== EEF1D Elongation factor 1-delta, Macaca mulatta ==

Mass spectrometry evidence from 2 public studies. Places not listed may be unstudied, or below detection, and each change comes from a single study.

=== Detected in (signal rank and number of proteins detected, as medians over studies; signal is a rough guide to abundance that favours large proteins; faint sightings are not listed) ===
adrenal gland; rank 290 of 7100 (1 study)
pituitary gland; rank 920 of 7200 (1 study)
hippocampus; rank 1100 of 5800 (1 study)
hypothalamus; rank 1100 of 6100 (1 study)
supramarginal gyrus; rank 1200 of 6200 (1 study)
superior temporal gyrus; rank 1300 of 6000 (1 study)
dorsolateral prefrontal cortex; rank 560 of 1100 (1 study)
entorhinal cortex; rank 650 of 1300 (1 study)
primary visual cortex; rank 670 of 1200 (1 study)
frontal pole; rank 1800 of 6000 (1 study)